# Tb927.11.10900 (Component of motile flagella 9), Trypanosoma brucei [Tb927.11.10900:mRNA-p1]

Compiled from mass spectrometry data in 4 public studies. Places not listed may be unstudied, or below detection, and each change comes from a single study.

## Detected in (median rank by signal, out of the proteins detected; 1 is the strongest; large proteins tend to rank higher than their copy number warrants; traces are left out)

bloodstream form; rank 1300 of 3900 (1 study)
cultured cells; rank 2300 of 3800 (2 studies, 2100 to 2500)

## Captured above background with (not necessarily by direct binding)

anti-GFP pull-downs from cryomilled Trypanosoma brucei cells; TbVPS23 pull-down vs untagged control pull-down: quantified only in TbVPS23 bait (n=2)